Title: Caenorhabditis elegans lbp-6 (Fatty acid-binding protein homolog 6) [O01812]

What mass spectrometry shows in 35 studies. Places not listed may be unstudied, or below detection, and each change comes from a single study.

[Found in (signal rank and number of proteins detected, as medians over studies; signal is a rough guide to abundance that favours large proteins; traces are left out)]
- gravid adult | no. 20 of 3400 (1 study)
- larva | no. 40 of 3300 (1 study)
- dauer larva | no. 54 of 3100 (1 study)
- L4 larva | no. 82 of 3800 (2 studies, 47 to 120)
- whole organism | no. 83 of 3800 (7 studies, 35 to 290)
- whole animal | no. 99 of 4300 (5 studies, 42 to 130)
- whole body | no. 120 of 4900 (10 studies, middle half 110 to 150)
- gonad | no. 130 of 2500 (1 study)
- adult worm | no. 120 of 2100 (1 study)
- young adult | no. 200 of 3000 (4 studies, 78 to 480)
- intestine | no. 180 of 2100 (1 study)
- whole worm | no. 240 of 1400 (1 study)
- germline | no. 210 of 720 (1 study)

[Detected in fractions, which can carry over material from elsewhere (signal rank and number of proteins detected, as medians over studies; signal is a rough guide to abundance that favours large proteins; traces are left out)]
- whole-animal lysate, soluble fraction | no. 69 of 4000 (1 study)
- L4 larva, mitochondria | no. 190 of 5900 (1 study)
- larva, soluble fraction | no. 96 of 790 (1 study)
- whole animal, insoluble fraction | no. 570 of 3900 (1 study)

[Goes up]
- whole adult C. elegans worms; daf-2(e1370) vs wild type, both at day 15 of adulthood: 2.8-fold (n=4)

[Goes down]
- single whole adult Caenorhabditis elegans worms; adult day 10 vs adult day 1: 2.8-fold (n=10)
- single whole adult Caenorhabditis elegans worms; adult day 5 vs adult day 1: 1.5-fold (n=11)
- single whole adult Caenorhabditis elegans worms; adult day 10 vs adult day 5: 1.9-fold (n=10)
- insoluble protein aggregates from Caenorhabditis elegans; day 6 vs day 0, wild type: 2.8-fold (n=3)
- insoluble fraction of lysate from non-synchronized hsp-17 deletion Caenorhabditis elegans heated at 37 °C; added Sip1 vs no added chaperone: 2.2-fold (n=4)
- whole adult C. elegans worms; day 15 vs day 1 of adulthood, wild type: 4.5-fold (n=4)
- whole adult Caenorhabditis elegans worms fed E. coli HT115; ncl-1 RNAi vs control RNAi at adult day 2: 1.5-fold (n=5)
- whole adult Caenorhabditis elegans worms fed E. coli HT115; adult day 12 vs adult day 2, both control RNAi: 2.2-fold (n=5)
- whole day 5 adult Caenorhabditis elegans worms; rpn-6 RNAi vs empty vector RNAi: 3.4-fold (n=3)
- whole 4-day-old adult Caenorhabditis elegans EG1285 unc-47p::GFP GABAergic reporter worms; 200 µg/mL silica nanoparticles vs water mock control: 1.9-fold (n=6)
- whole wild-type Caenorhabditis elegans worms grown on E. coli; metformin (100 mM) vs untreated, in wild-type worms: 1.6-fold (n=3)